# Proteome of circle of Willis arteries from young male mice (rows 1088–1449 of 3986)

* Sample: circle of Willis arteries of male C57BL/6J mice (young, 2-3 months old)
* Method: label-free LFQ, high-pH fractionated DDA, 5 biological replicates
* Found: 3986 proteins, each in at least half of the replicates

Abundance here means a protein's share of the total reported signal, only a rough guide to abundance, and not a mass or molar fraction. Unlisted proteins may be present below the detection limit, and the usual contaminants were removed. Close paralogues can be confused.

| symbol | name | abundance (ppm) | detected in |
| --- | --- | --- | --- |
| Mtch1 | Mitochondrial carrier homolog 1 | 130 | 5/5 |
| Arpc5l | Actin-related protein 2/3 complex subunit 5-like protein | 130 | 5/5 |
| Dctn2 | Dynactin subunit 2 | 130 | 5/5 |
| Anxa11 | Annexin A11 | 130 | 5/5 |
| Tspan8 | Tetraspanin-8 | 130 | 4/5 |
| Gda | Guanine deaminase | 130 | 5/5 |
| Hspa4l | Heat shock 70 kDa protein 4L | 130 | 5/5 |
| Tmx2 | Thioredoxin-related transmembrane protein 2 | 130 | 5/5 |
| Vapb | Vesicle-associated membrane protein-associated protein B | 130 | 5/5 |
| Synj1 | Synaptojanin-1 | 130 | 5/5 |
| Susd2 | Sushi domain-containing protein 2 | 130 | 5/5 |
| Abcb11 | Bile salt export pump | 130 | 5/5 |
| C1qbp | Complement component 1 Q subcomponent-binding protein, mitochondrial | 130 | 5/5 |
| Mccc2 | Methylcrotonoyl-CoA carboxylase beta chain, mitochondrial | 130 | 5/5 |
| Eif4a2 | Eukaryotic initiation factor 4A-II | 130 | 5/5 |
| Ahnak2 | AHNAK nucleoprotein 2 | 130 | 4/5 |
| Snx3 | Sorting nexin-3 | 130 | 5/5 |
| Ttc7b | Tetratricopeptide repeat protein 7B | 130 | 5/5 |
| Sh3gl2 | Endophilin-A1 | 130 | 5/5 |
| Psmd4 | 26S proteasome non-ATPase regulatory subunit 4 | 130 | 5/5 |
| Apmap | Adipocyte plasma membrane-associated protein | 130 | 5/5 |
| Rps26 | Small ribosomal subunit protein eS26 | 130 | 5/5 |
| Sec61b | Protein transport protein Sec61 subunit beta | 130 | 5/5 |
| Rps21 | Small ribosomal subunit protein eS21 | 130 | 5/5 |
| Psmb5 | Proteasome subunit beta type-5 | 130 | 5/5 |
| Col28a1 | Collagen alpha-1(XXVIII) chain | 130 | 3/5 |
| Afg3l2 | Mitochondrial inner membrane m-AAA protease component AFG3L2 | 130 | 5/5 |
| Maob | Amine oxidase [flavin-containing] B | 130 | 5/5 |
| Sf3b3 | Splicing factor 3B subunit 3 | 130 | 5/5 |
| Suox | Sulfite oxidase, mitochondrial | 130 | 5/5 |
| Cadm2 | Cell adhesion molecule 2 | 120 | 5/5 |
| Tst | Thiosulfate sulfurtransferase | 120 | 5/5 |
| Slc17a7 | Vesicular glutamate transporter 1 | 120 | 5/5 |
| Ktn1 | Kinectin | 120 | 5/5 |
| Hprt1 | Hypoxanthine-guanine phosphoribosyltransferase | 120 | 5/5 |
| Arl6ip1 | ADP-ribosylation factor-like protein 6-interacting protein 1 | 120 | 5/5 |
| Cadps | Calcium-dependent secretion activator 1 | 120 | 5/5 |
| Rps17 | Small ribosomal subunit protein eS17 | 120 | 5/5 |
| Snrnp70 | U1 small nuclear ribonucleoprotein 70 kDa | 120 | 5/5 |
| Cd151 | CD151 antigen | 120 | 5/5 |
| Ncald | Neurocalcin-delta | 120 | 3/5 |
| Fn1 | Fibronectin | 120 | 5/5 |
| Kng1 | Kininogen-1 | 120 | 5/5 |
| Efhd2 | EF-hand domain-containing protein D2 | 120 | 5/5 |
| Macroh2a2 | Core histone macro-H2A.2 | 120 | 5/5 |
| Emd | Emerin | 120 | 5/5 |
| Cryab | Alpha-crystallin B chain | 120 | 5/5 |
| Slc6a9 | Sodium- and chloride-dependent glycine transporter 1 | 120 | 5/5 |
| Ptgr3 | Prostaglandin reductase-3 | 120 | 5/5 |
| Hnrnph2 | Heterogeneous nuclear ribonucleoprotein H2 | 120 | 5/5 |
| Gars1 | Glycine--tRNA ligase | 120 | 5/5 |
| Nup155 | Nuclear pore complex protein Nup155 | 120 | 5/5 |
| Psip1 | PC4 and SFRS1-interacting protein | 120 | 5/5 |
| Farp1 | FERM, ARHGEF and pleckstrin domain-containing protein 1 | 120 | 5/5 |
| Samm50 | Sorting and assembly machinery component 50 homolog | 120 | 5/5 |
| Cops4 | COP9 signalosome complex subunit 4 | 120 | 5/5 |
| Gjb6 | Gap junction beta-6 protein | 120 | 5/5 |
| Aldh3a2 | Aldehyde dehydrogenase family 3 member A2 | 120 | 5/5 |
| Ilf2 | Interleukin enhancer-binding factor 2 | 120 | 5/5 |
| Glg1 | Golgi apparatus protein 1 | 120 | 5/5 |
| Erp44 | Endoplasmic reticulum resident protein 44 | 120 | 5/5 |
| Pgm2 | Phosphopentomutase | 120 | 5/5 |
| Eif5a | Eukaryotic translation initiation factor 5A-1 | 120 | 5/5 |
| Atp2a3 | Sarcoplasmic/endoplasmic reticulum calcium ATPase 3 | 120 | 5/5 |
| Ppp1ca | Serine/threonine-protein phosphatase PP1-alpha catalytic subunit | 120 | 5/5 |
| Cacna2d1 | Voltage-dependent calcium channel subunit alpha-2/delta-1 | 120 | 5/5 |
| Niban2 | Protein Niban 2 | 120 | 5/5 |
| Scp2 | Sterol carrier protein 2 | 120 | 5/5 |
| Klc1 | Kinesin light chain 1 | 120 | 5/5 |
| Coro1b | Coronin-1B | 120 | 5/5 |
| Ssr4 | Translocon-associated protein subunit delta | 120 | 5/5 |
| Rpl18a | Large ribosomal subunit protein eL20 | 120 | 5/5 |
| Vwa5a | von Willebrand factor A domain-containing protein 5A | 120 | 5/5 |
| Kif21a | Kinesin-like protein KIF21A | 120 | 5/5 |
| Cpt2 | Carnitine O-palmitoyltransferase 2, mitochondrial | 120 | 5/5 |
| Dbt | Lipoamide acyltransferase component of branched-chain alpha-keto acid dehydrogenase complex, mitochondrial | 120 | 5/5 |
| Pmm2 | Phosphomannomutase 2 | 120 | 5/5 |
| Nebl | LIM zinc-binding domain-containing Nebulette | 120 | 5/5 |
| Rufy3 | Protein RUFY3 | 120 | 5/5 |
| Cadm4 | Cell adhesion molecule 4 | 120 | 5/5 |
| Nceh1 | Neutral cholesterol ester hydrolase 1 | 120 | 5/5 |
| Acot9/Acot10 | Acyl-coenzyme A thioesterase 9, mitochondrial | 120 | 5/5 |
| Camkv | CaM kinase-like vesicle-associated protein | 120 | 5/5 |
| Alg2 | Alpha-1,3/1,6-mannosyltransferase ALG2 | 120 | 5/5 |
| Stoml2 | Stomatin-like protein 2, mitochondrial | 120 | 5/5 |
| Khdrbs1 | KH domain-containing, RNA-binding, signal transduction-associated protein 1 | 120 | 5/5 |
| Ace | Angiotensin-converting enzyme | 120 | 5/5 |
| Acad9 | Complex I assembly factor ACAD9, mitochondrial | 120 | 5/5 |
| Skp1 | S-phase kinase-associated protein 1 | 120 | 5/5 |
| U2af2 | Splicing factor U2AF 65 kDa subunit | 120 | 5/5 |
| Erh | Enhancer of rudimentary homolog | 120 | 5/5 |
| Phgdh | D-3-phosphoglycerate dehydrogenase | 120 | 5/5 |
| Ttc38 | Tetratricopeptide repeat protein 38 | 120 | 5/5 |
| Mmut | Methylmalonyl-CoA mutase, mitochondrial | 120 | 5/5 |
| Slc5a5 | Sodium/iodide cotransporter | 120 | 5/5 |
| Psmd2 | 26S proteasome non-ATPase regulatory subunit 2 | 120 | 5/5 |
| Cd82 | CD82 antigen | 120 | 5/5 |
| Cnn2 | Calponin-2 | 120 | 5/5 |
| Psma7 | Proteasome subunit alpha type-7 | 120 | 5/5 |
| Nup93 | Nuclear pore complex protein Nup93 | 120 | 5/5 |
| Tmem65 | Transmembrane protein 65 | 110 | 5/5 |
| L1cam | Neural cell adhesion molecule L1 | 110 | 5/5 |
| Flrt2 | Leucine-rich repeat transmembrane protein FLRT2 | 110 | 3/5 |
| Synpo2 | Synaptopodin-2 | 110 | 5/5 |
| Sirpa | Tyrosine-protein phosphatase non-receptor type substrate 1 | 110 | 5/5 |
| Anxa4 | Annexin A4 | 110 | 5/5 |
| Ergic1 | Endoplasmic reticulum-Golgi intermediate compartment protein 1 | 110 | 5/5 |
| Pds5a | Sister chromatid cohesion protein PDS5 homolog A | 110 | 5/5 |
| Lamc1 | Laminin subunit gamma-1 | 110 | 5/5 |
| Rab35 | Ras-related protein Rab-35 | 110 | 5/5 |
| Dbn1 | Drebrin | 110 | 5/5 |
| Prpf19 | Pre-mRNA-processing factor 19 | 110 | 5/5 |
| Psmc5 | 26S proteasome regulatory subunit 8 | 110 | 5/5 |
| Hm13 | Signal peptide peptidase | 110 | 5/5 |
| Ranbp1 | Ran-specific GTPase-activating protein | 110 | 5/5 |
| Smc1a | Structural maintenance of chromosomes protein 1A | 110 | 5/5 |
| Bcan | Brevican core protein | 110 | 5/5 |
| Mrc2 | C-type mannose receptor 2 | 110 | 5/5 |
| Rapgef4 | Rap guanine nucleotide exchange factor 4 | 110 | 4/5 |
| Rpl36 | Large ribosomal subunit protein eL36 | 110 | 5/5 |
| Apoh | Beta-2-glycoprotein 1 | 110 | 5/5 |
| Lxn | Latexin | 110 | 5/5 |
| G3bp2 | Ras GTPase-activating protein-binding protein 2 | 110 | 5/5 |
| Prph | Peripherin | 110 | 5/5 |
| Trio | Triple functional domain protein | 110 | 5/5 |
| Syne2 | Nesprin-2 | 110 | 5/5 |
| Prps1 | Ribose-phosphate pyrophosphokinase 1 | 110 | 5/5 |
| Pabpc1 | Polyadenylate-binding protein 1 | 110 | 5/5 |
| Ncdn | Neurochondrin | 110 | 5/5 |
| Sh3glb2 | Endophilin-B2 | 110 | 5/5 |
| Idh1 | Isocitrate dehydrogenase [NADP] cytoplasmic | 110 | 5/5 |
| Dglucy | D-glutamate cyclase, mitochondrial | 110 | 5/5 |
| Tpt1 | Translationally-controlled tumor protein | 110 | 5/5 |
| Hnrnpf | Heterogeneous nuclear ribonucleoprotein F | 110 | 5/5 |
| Cops3 | COP9 signalosome complex subunit 3 | 110 | 5/5 |
| H2ac21 | Histone H2A type 2-B | 110 | 3/5 |
| Rtcb | RNA-splicing ligase RtcB homolog | 110 | 5/5 |
| Tln2 | Talin-2 | 110 | 5/5 |
| Fech | Ferrochelatase, mitochondrial | 110 | 5/5 |
| Rap2a | Ras-related protein Rap-2a | 110 | 5/5 |
| Lrrc59 | Leucine-rich repeat-containing protein 59 | 110 | 5/5 |
| Fth1 | Ferritin heavy chain | 110 | 5/5 |
| Copa | Coatomer subunit alpha | 110 | 5/5 |
| Hibch | 3-hydroxyisobutyryl-CoA hydrolase, mitochondrial | 110 | 5/5 |
| Cdk5 | Cyclin-dependent kinase 5 | 110 | 5/5 |
| Slc22a6 | Solute carrier family 22 member 6 | 110 | 5/5 |
| Praf2 | PRA1 family protein 2 | 110 | 5/5 |
| Faf2 | FAS-associated factor 2 | 110 | 5/5 |
| Eif3a | Eukaryotic translation initiation factor 3 subunit A | 110 | 5/5 |
| Chchd6 | MICOS complex subunit Mic25 | 110 | 5/5 |
| Tmed4 | Transmembrane emp24 domain-containing protein 4 | 110 | 5/5 |
| Enpp1 | Ectonucleotide pyrophosphatase/phosphodiesterase family member 1 | 110 | 5/5 |
| Sfxn1 | Sideroflexin-1 | 110 | 5/5 |
| Txnrd1 | Thioredoxin reductase 1, cytoplasmic | 110 | 5/5 |
| U2af1 | Splicing factor U2AF 35 kDa subunit | 110 | 5/5 |
| Fkbp4 | Peptidyl-prolyl cis-trans isomerase FKBP4 | 110 | 5/5 |
| Fah | Fumarylacetoacetase | 110 | 5/5 |
| Cisd3 | CDGSH iron-sulfur domain-containing protein 3, mitochondrial | 110 | 5/5 |
| Ugp2 | UTP--glucose-1-phosphate uridylyltransferase | 110 | 5/5 |
| Acad8 | Isobutyryl-CoA dehydrogenase, mitochondrial | 110 | 5/5 |
| Stx12 | Syntaxin-12 | 110 | 5/5 |
| Trim28 | Transcription intermediary factor 1-beta | 110 | 5/5 |
| Capza1 | F-actin-capping protein subunit alpha-1 | 110 | 5/5 |
| Lama2 | Laminin subunit alpha-2 | 110 | 5/5 |
| Rps24 | Small ribosomal subunit protein eS24 | 110 | 5/5 |
| Snrpa | U1 small nuclear ribonucleoprotein A | 110 | 5/5 |
| Eea1 | Early endosome antigen 1 | 110 | 5/5 |
| Lta4h | Leukotriene A-4 hydrolase | 110 | 5/5 |
| Cyb5b | Cytochrome b5 type B | 110 | 5/5 |
| Ipo9 | Importin-9 | 110 | 5/5 |
| Rab3c | Ras-related protein Rab-3C | 110 | 5/5 |
| Arl1 | ADP-ribosylation factor-like protein 1 | 110 | 3/5 |
| Snx5 | Sorting nexin-5 | 110 | 5/5 |
| Tmx3 | Protein disulfide-isomerase TMX3 | 110 | 5/5 |
| Dnm3 | Dynamin-3 | 110 | 5/5 |
| Fahd2a | Oxaloacetate tautomerase Fahd2a, mitochondrial | 110 | 5/5 |
| Pak1 | Serine/threonine-protein kinase PAK 1 | 110 | 5/5 |
| Serpinc1 | Antithrombin-III | 110 | 5/5 |
| Lcp1 | Plastin-2 | 110 | 5/5 |
| Atp2b3 | Calcium-transporting ATPase | 110 | 5/5 |
| Cluh | Clustered mitochondria protein homolog | 110 | 5/5 |
| Psmd13 | 26S proteasome non-ATPase regulatory subunit 13 | 100 | 5/5 |
| Pfkl | ATP-dependent 6-phosphofructokinase, liver type | 100 | 5/5 |
| Cnpy2 | Protein canopy homolog 2 | 100 | 5/5 |
| Dync1i2 | Cytoplasmic dynein 1 intermediate chain 2 | 100 | 5/5 |
| Cadm1 | Cell adhesion molecule 1 | 100 | 5/5 |
| Gsr | Glutathione reductase, mitochondrial | 100 | 5/5 |
| Eif2s2 | Eukaryotic translation initiation factor 2 subunit 2 | 100 | 5/5 |
| Acat2 | Acetyl-CoA acetyltransferase, cytosolic | 100 | 5/5 |
| Vps26a | Vacuolar protein sorting-associated protein 26A | 100 | 5/5 |
| Arpc1b | Actin-related protein 2/3 complex subunit 1B | 100 | 5/5 |
| Pitpna | Phosphatidylinositol transfer protein alpha isoform | 100 | 5/5 |
| Serpina1b | Alpha-1-antitrypsin 1-2 | 100 | 5/5 |
| Kiaa0513 | Uncharacterized protein KIAA0513 | 100 | 4/5 |
| Atl3 | Atlastin-3 | 100 | 5/5 |
| Ehd3 | EH domain-containing protein 3 | 100 | 5/5 |
| Mvp | Major vault protein | 100 | 5/5 |
| Nucks1 | Nuclear ubiquitous casein and cyclin-dependent kinase substrate 1 | 100 | 5/5 |
| Fam136a | Protein FAM136A | 100 | 5/5 |
| Rps6ka4 | Ribosomal protein S6 kinase alpha-4 | 100 | 5/5 |
| Tppp3 | Tubulin polymerization-promoting protein family member 3 | 100 | 5/5 |
| Sars1 | Serine--tRNA ligase, cytoplasmic | 100 | 5/5 |
| Esyt2 | Extended synaptotagmin-2 | 100 | 5/5 |
| Tpd52l2 | Tumor protein D54 | 100 | 5/5 |
| Gcn1 | Stalled ribosome sensor GCN1 | 100 | 5/5 |
| Agpat4 | 1-acyl-sn-glycerol-3-phosphate acyltransferase delta | 100 | 5/5 |
| Nucb1 | Nucleobindin-1 | 100 | 5/5 |
| Lima1 | LIM domain and actin-binding protein 1 | 100 | 5/5 |
| Akr7a2 | Aflatoxin B1 aldehyde reductase member 2 | 100 | 5/5 |
| Grhpr | Glyoxylate reductase/hydroxypyruvate reductase | 100 | 5/5 |
| Gls | Glutaminase kidney isoform, mitochondrial | 100 | 5/5 |
| Stom | Stomatin | 100 | 5/5 |
| Vasp | Vasodilator-stimulated phosphoprotein | 100 | 5/5 |
| Vkorc1 | Vitamin K epoxide reductase complex subunit 1 | 100 | 4/5 |
| Psmd1 | 26S proteasome non-ATPase regulatory subunit 1 | 100 | 5/5 |
| Ola1 | Obg-like ATPase 1 | 100 | 5/5 |
| Snu13 | NHP2-like protein 1 | 100 | 4/5 |
| Srsf10 | Serine/arginine-rich splicing factor 10 | 100 | 5/5 |
| Tnks1bp1 | 182 kDa tankyrase-1-binding protein | 100 | 5/5 |
| Mtnd4 | NADH-ubiquinone oxidoreductase chain 4 | 100 | 5/5 |
| Gnai1 | Guanine nucleotide-binding protein G(i) subunit alpha-1 | 100 | 5/5 |
| Lap3 | Cytosol aminopeptidase | 100 | 5/5 |
| Asah1 | Acid ceramidase | 100 | 5/5 |
| Syncrip | Heterogeneous nuclear ribonucleoprotein Q | 100 | 5/5 |
| Atad3a | ATPase family AAA domain-containing protein 3A | 100 | 5/5 |
| Dpp6 | A-type potassium channel modulatory protein DPP6 | 100 | 5/5 |
| Sptbn2 | Spectrin beta chain | 99 | 5/5 |
| Ssr3 | Translocon-associated protein subunit gamma | 99 | 5/5 |
| Dnaja2 | DnaJ homolog subfamily A member 2 | 99 | 5/5 |
| Pdcd6ip | Programmed cell death 6-interacting protein | 99 | 5/5 |
| Numa1 | Nuclear mitotic apparatus protein 1 | 99 | 5/5 |
| Mthfd1 | C-1-tetrahydrofolate synthase, cytoplasmic | 99 | 5/5 |
| Acads | Short-chain specific acyl-CoA dehydrogenase, mitochondrial | 99 | 5/5 |
| Psma4 | Proteasome subunit alpha type-4 | 99 | 5/5 |
| Rab5b | Ras-related protein Rab-5B | 99 | 5/5 |
| Src | Proto-oncogene tyrosine-protein kinase Src | 99 | 5/5 |
| Stt3a | Dolichyl-diphosphooligosaccharide--protein glycosyltransferase subunit STT3A | 99 | 5/5 |
| Prkg1 | cGMP-dependent protein kinase 1 | 98 | 5/5 |
| Aldh1l2 | Mitochondrial 10-formyltetrahydrofolate dehydrogenase | 98 | 5/5 |
| Chmp6 | Charged multivesicular body protein 6 | 98 | 3/5 |
| Wars1 | Tryptophan--tRNA ligase, cytoplasmic | 98 | 5/5 |
| Sptb | Spectrin beta chain, erythrocytic | 98 | 5/5 |
| Cirbp | Cold-inducible RNA-binding protein | 98 | 5/5 |
| Cndp2 | Cytosolic non-specific dipeptidase | 98 | 5/5 |
| Dpp7 | Dipeptidyl peptidase 2 | 98 | 5/5 |
| Tmod3 | Tropomodulin-3 | 98 | 5/5 |
| Lamp2 | Lysosome-associated membrane glycoprotein 2 | 98 | 5/5 |
| Pdhx | Pyruvate dehydrogenase protein X component, mitochondrial | 98 | 5/5 |
| Opcml | Opioid binding protein/cell adhesion molecule-like | 98 | 5/5 |
| Coasy | Bifunctional coenzyme A synthase | 98 | 5/5 |
| Trap1 | Heat shock protein 75 kDa, mitochondrial | 98 | 5/5 |
| Prdm16 | Histone-lysine N-methyltransferase PRDM16 | 97 | 3/5 |
| Rab5a | Ras-related protein Rab-5A | 97 | 5/5 |
| Lims1 | LIM and senescent cell antigen-like-containing domain protein 1 | 97 | 5/5 |
| Rap1a | Ras-related protein Rap-1A | 97 | 5/5 |
| Capns1 | Calpain small subunit 1 | 97 | 5/5 |
| Slc6a1 | Sodium- and chloride-dependent GABA transporter 1 | 97 | 5/5 |
| Psma3 | Proteasome subunit alpha type-3 | 97 | 5/5 |
| Kars1 | Lysine--tRNA ligase | 96 | 5/5 |
| Tsn | Translin | 96 | 5/5 |
| Slc12a2 | Solute carrier family 12 member 2 | 96 | 5/5 |
| Capn1 | Calpain-1 catalytic subunit | 96 | 5/5 |
| Lrsam1 | E3 ubiquitin-protein ligase LRSAM1 | 96 | 3/5 |
| Eprs1 | Bifunctional glutamate/proline--tRNA ligase | 96 | 5/5 |
| Phpt1 | 14 kDa phosphohistidine phosphatase | 96 | 5/5 |
| Rbx1 | E3 ubiquitin-protein ligase RBX1 | 96 | 4/5 |
| Cd200 | OX-2 membrane glycoprotein | 96 | 5/5 |
| Mtnd5 | NADH-ubiquinone oxidoreductase chain 5 | 96 | 5/5 |
| Adam22 | Disintegrin and metalloproteinase domain-containing protein 22 | 96 | 5/5 |
| Rpl32 | Large ribosomal subunit protein eL32 | 96 | 5/5 |
| Rnpep | Aminopeptidase B | 96 | 5/5 |
| Psmc1 | 26S proteasome regulatory subunit 4 | 95 | 5/5 |
| Ap1g1 | AP-1 complex subunit gamma-1 | 95 | 5/5 |
| Snrpg | Small nuclear ribonucleoprotein G | 95 | 5/5 |
| Sun2 | SUN domain-containing protein 2 | 95 | 5/5 |
| Sugt1 | Protein SGT1 homolog | 95 | 5/5 |
| Pip5k1c | Phosphatidylinositol 4-phosphate 5-kinase type-1 gamma | 95 | 5/5 |
| Get3 | ATPase GET3 | 95 | 5/5 |
| Txndc17 | Thioredoxin domain-containing protein 17 | 95 | 5/5 |
| Coa3 | Cytochrome c oxidase assembly factor 3 homolog, mitochondrial | 95 | 4/5 |
| Septin9 | Septin-9 | 94 | 5/5 |
| Tomm34 | Mitochondrial import receptor subunit TOM34 | 94 | 5/5 |
| Rpl14 | Large ribosomal subunit protein eL14 | 94 | 5/5 |
| Flnc | Filamin-C | 94 | 5/5 |
| Prnp | Major prion protein | 94 | 5/5 |
| Ppp1r12c | Protein phosphatase 1 regulatory subunit 12C | 94 | 5/5 |
| Cdc37 | Hsp90 co-chaperone Cdc37 | 94 | 5/5 |
| Mlc1 | Membrane protein MLC1 | 94 | 5/5 |
| Arpc1a | Actin-related protein 2/3 complex subunit 1A | 94 | 5/5 |
| Anp32b | Acidic leucine-rich nuclear phosphoprotein 32 family member B | 94 | 5/5 |
| Psmd3 | 26S proteasome non-ATPase regulatory subunit 3 | 94 | 5/5 |
| Cpq | Carboxypeptidase Q | 93 | 5/5 |
| Eci2 | Enoyl-CoA delta isomerase 2 | 93 | 5/5 |
| Pafah1b3 | Platelet-activating factor acetylhydrolase IB subunit alpha1 | 93 | 5/5 |
| Mapre2 | Microtubule-associated protein RP/EB family member 2 | 93 | 5/5 |
| Rab18 | Ras-related protein Rab-18 | 93 | 5/5 |
| Hmgn3 | High mobility group nucleosome-binding domain-containing protein 3 | 93 | 5/5 |
| Agrn | Agrin | 93 | 5/5 |
| Aldh1l1 | Cytosolic 10-formyltetrahydrofolate dehydrogenase | 93 | 5/5 |
| Arrb1 | Beta-arrestin-1 | 93 | 5/5 |
| Pi4k2a | Phosphatidylinositol 4-kinase type 2-alpha | 93 | 5/5 |
| Bclaf1 | Bcl-2-associated transcription factor 1 | 92 | 5/5 |
| Colec12 | Collectin-12 | 92 | 5/5 |
| Plin4 | Perilipin-4 | 92 | 5/5 |
| Dnajb11 | DnaJ homolog subfamily B member 11 | 92 | 5/5 |
| Wdr7 | WD repeat-containing protein 7 | 92 | 5/5 |
| Mrc1 | Macrophage mannose receptor 1 | 92 | 5/5 |
| Gnaz | Guanine nucleotide-binding protein G(z) subunit alpha | 92 | 5/5 |
| Lmcd1 | LIM and cysteine-rich domains protein 1 | 92 | 5/5 |
| Lancl2 | LanC-like protein 2 | 92 | 5/5 |
| Hsdl2 | Hydroxysteroid dehydrogenase-like protein 2 | 92 | 5/5 |
| Tns2 | Tensin-2 | 91 | 5/5 |
| Ndufa3 | NADH dehydrogenase [ubiquinone] 1 alpha subcomplex subunit 3 | 91 | 5/5 |
| Pvalb | Parvalbumin alpha | 91 | 5/5 |
| Mlec | Malectin | 91 | 5/5 |
| Nampt | Nicotinamide phosphoribosyltransferase | 91 | 5/5 |
| Plp2 | Proteolipid protein 2 | 91 | 3/5 |
| Scamp1 | Secretory carrier-associated membrane protein 1 | 91 | 5/5 |
| Tpp1 | Tripeptidyl-peptidase 1 | 91 | 5/5 |
| Dynll1 | Dynein light chain 1, cytoplasmic | 91 | 5/5 |
| Abcg2 | Broad substrate specificity ATP-binding cassette transporter ABCG2 | 91 | 5/5 |
| Snx6 | Sorting nexin-6 | 91 | 5/5 |
| Psmb6 | Proteasome subunit beta type-6 | 91 | 5/5 |
| Eif3c | Eukaryotic translation initiation factor 3 subunit C | 91 | 5/5 |
| Banf1 | Barrier-to-autointegration factor | 91 | 5/5 |
| Nap1l4 | Nucleosome assembly protein 1-like 4 | 91 | 5/5 |
| Add2 | Beta-adducin | 90 | 5/5 |
| Sec13 | Protein SEC13 homolog | 90 | 5/5 |
| Ppa1 | Inorganic pyrophosphatase | 90 | 5/5 |
| Rap2b | Ras-related protein Rap-2b | 90 | 5/5 |
| Adipoq | Adiponectin | 90 | 5/5 |
| Slc8a2 | Sodium/calcium exchanger 2 | 90 | 5/5 |
| Lpar1 | Lysophosphatidic acid receptor 1 | 90 | 5/5 |
| Pnp | Purine nucleoside phosphorylase | 90 | 5/5 |
| Golga7 | Golgin subfamily A member 7 | 90 | 3/5 |
| Tnpo1 | Transportin-1 | 89 | 5/5 |
| Ddt | D-dopachrome decarboxylase | 89 | 5/5 |
| Cast | Calpastatin | 89 | 5/5 |
| Uap1l1 | UDP-N-acetylhexosamine pyrophosphorylase-like protein 1 | 89 | 5/5 |
| Ppp1r9b | Neurabin-2 | 89 | 5/5 |
| Mtx1 | Metaxin-1 | 89 | 5/5 |
| Txnl1 | Thioredoxin-like protein 1 | 89 | 5/5 |
| Cd38 | ADP-ribosyl cyclase/cyclic ADP-ribose hydrolase 1 | 88 | 5/5 |
| Ociad1 | OCIA domain-containing protein 1 | 88 | 5/5 |
| Ide | Insulin-degrading enzyme | 88 | 5/5 |
| Gpx4 | Phospholipid hydroperoxide glutathione peroxidase GPX4 | 88 | 5/5 |
| Stim1 | Stromal interaction molecule 1 | 88 | 5/5 |
| Aup1 | Lipid droplet-regulating VLDL assembly factor AUP1 | 88 | 5/5 |
| Rpl9 | Large ribosomal subunit protein uL6 | 87 | 5/5 |
| Rpl10/Rpl10l | Large ribosomal subunit protein uL16 | 87 | 5/5 |
| Kbtbd11 | Kelch repeat and BTB domain-containing protein 11 | 87 | 5/5 |
| Cdv3 | Protein CDV3 | 87 | 5/5 |
| Cxadr | Coxsackievirus and adenovirus receptor homolog | 87 | 5/5 |
| Tmt1a | Methyltransferase like 7A1 | 87 | 5/5 |
| Fus | RNA-binding protein FUS | 87 | 5/5 |
| Cst3 | Cystatin-C | 87 | 5/5 |
| Glrx3 | Glutaredoxin-3 | 87 | 5/5 |
| Paics | Bifunctional phosphoribosylaminoimidazole carboxylase/phosphoribosylaminoimidazole succinocarboxamide synthetase | 86 | 5/5 |
| Elp1 | Elongator complex protein 1 | 86 | 5/5 |
| Snrpn/Snrpb | Small nuclear ribonucleoprotein-associated protein N | 86 | 5/5 |
| Thbs1 | Thrombospondin-1 | 86 | 5/5 |
| Psmc4 | 26S proteasome regulatory subunit 6B | 86 | 5/5 |